Dna-directed rna polymerase ii 8.2 kDa polypeptide (Ec 2.7.7.6)(Rpb10) (Rp10) (Abc10) (LOC_Os11g08940) in Oryza sativa [A0A0P0XZX0]

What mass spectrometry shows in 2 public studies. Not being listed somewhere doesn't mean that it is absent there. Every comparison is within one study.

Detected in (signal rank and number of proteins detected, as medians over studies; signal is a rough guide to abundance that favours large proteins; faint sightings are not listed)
seed  rank 2000 of 6000 (1 study)
shoot  rank 2900 of 4300 (1 study)

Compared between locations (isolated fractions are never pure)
seed vs leaf [Oryza sativa]: 2.8-fold higher (n=3)